Title: CCR4-NOT transcription complex subunit 7 (CNOT7), Bos taurus

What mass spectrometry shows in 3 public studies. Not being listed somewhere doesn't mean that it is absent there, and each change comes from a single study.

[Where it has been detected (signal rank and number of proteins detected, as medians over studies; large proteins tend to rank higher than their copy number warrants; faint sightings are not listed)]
  soft palate epithelial cells (Bos taurus with Foot-and-mouth disease virus)	rank 1200 of 2400 (1 study)
  submandibular gland	rank 2000 of 3100 (1 study)
  kidney	rank 3200 of 5200 (1 study)